Title: Canis lupus EIF4A2 – Eukaryotic translation initiation factor 4A2

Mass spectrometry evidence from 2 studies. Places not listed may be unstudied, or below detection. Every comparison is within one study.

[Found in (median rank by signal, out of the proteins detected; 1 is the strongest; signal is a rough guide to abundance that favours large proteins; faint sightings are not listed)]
• endothelial colony-forming cells | rank 1500 of 7200 (1 study)

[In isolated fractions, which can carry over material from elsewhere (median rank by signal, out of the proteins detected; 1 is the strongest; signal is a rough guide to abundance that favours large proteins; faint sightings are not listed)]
• jejunum, mucus | rank 280 of 3500 (1 study)
• distal colon, mucus | rank 300 of 3600 (1 study)
• ileum, mucus | rank 280 of 3100 (1 study)
• duodenum, mucus | rank 310 of 3300 (1 study)
• proximal colon, mucus | rank 310 of 3200 (1 study)
• cecum, mucus | rank 400 of 2700 (1 study)